gor – Glutathione reductase, Pseudomonas aeruginosa

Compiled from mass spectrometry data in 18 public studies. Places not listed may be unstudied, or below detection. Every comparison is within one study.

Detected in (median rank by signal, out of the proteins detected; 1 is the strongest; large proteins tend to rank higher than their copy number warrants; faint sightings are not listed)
• pellicle biofilm | no. 110 of 1800 (1 study)
• cultured cells (Pseudomonas aeruginosa with Pseudomonas phage WCHPA-P1) | no. 470 of 3400 (1 study)
• cultured cells (Pseudomonas aeruginosa with Pseudomonas phage phiKZ) | no. 560 of 3000 (2 studies, 410 to 710)
• cultured cells | no. 690 of 2700 (15 studies, middle half 570 to 740)
• intracellular in epithelial cells (Pseudomonas aeruginosa with Homo sapiens) | no. 2100 of 4200 (1 study)

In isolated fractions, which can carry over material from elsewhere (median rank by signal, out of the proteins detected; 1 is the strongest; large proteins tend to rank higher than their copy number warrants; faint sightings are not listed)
• cultured cells, membranes | no. 950 of 3600 (1 study)